Dynein cytoplasmic 1 intermediate chain 1 (DYNC1I1), Cavia porcellus

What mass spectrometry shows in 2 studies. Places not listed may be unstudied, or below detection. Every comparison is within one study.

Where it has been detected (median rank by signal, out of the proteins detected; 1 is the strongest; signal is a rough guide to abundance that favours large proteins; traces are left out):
* sclera	rank 3600 of 6100 (1 study)
* choroid	rank 4100 of 6700 (1 study)
* retina	rank 4300 of 6600 (1 study)

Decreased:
* aortic constriction plus isoproterenol heart failure vs sham control, in left ventricle free wall of guinea pig hearts: 1.4-fold (n=4)